# Sodium/myo-inositol cotransporter 2 (Slc5a11) in Mus musculus

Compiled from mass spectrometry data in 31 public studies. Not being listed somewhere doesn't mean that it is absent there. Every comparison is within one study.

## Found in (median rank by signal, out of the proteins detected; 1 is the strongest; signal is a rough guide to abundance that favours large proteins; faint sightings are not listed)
blastocyst [rank 1500 of 4200 (1 study)]
kidney [rank 2100 of 5200 (21 studies, middle half 1700 to 2500)]
glomerulus [rank 2700 of 4200 (1 study)]
intestine [rank 3600 of 6000 (4 studies, 1800 to 5000)]
small intestine [rank 4200 of 6900 (1 study)]
jejunum [rank 4700 of 7600 (2 studies, 3400 to 6100)]
kidney glomerulus [rank 6000 of 8800 (1 study)]

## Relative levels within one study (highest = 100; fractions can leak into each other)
kidney 100, liver 12, brain 10
kidney 100, liver 16, brain 16

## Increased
blastocyst vs full-grown oocyte [blastocysts from C57BL/6J female x PWK/PhJ male mice, cultured in vitro from 8-cell embryos vs full-grown oocytes of C57BL/6J female mice]: quantified only in Blastocyst (n=2)
4 weeks vs 1 week of age [kidney of C57BL/6J mice]: 6.7x (n=10)
dietary restriction vs ad libitum feeding [small intestinal crypts of young mice]: 1.9x (n=4)

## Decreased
sepsis-associated acute kidney injury vs sepsis without kidney injury, both 24 h after LPS [kidney of adult male C57BL/6 mice]: 1.6x (n=6)
Pkd1nl/nl vs wild type [extracted fraction of kidneys from mice]: 3.9x (n=4)
liver-specific Uox knockout vs control [kidney of mice with hepatocyte-specific Uox deletion and control mice]: 1.8x (n=6)

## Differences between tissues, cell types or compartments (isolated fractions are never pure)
kidney vs brain [Mus musculus]: 10x higher (n=2)
kidney vs brain [Mus musculus]: 6.3x higher (n=2)
kidney vs liver, ZT10 [Mus musculus nuclear extract]: quantified only in Kidney ZT10 (n=3)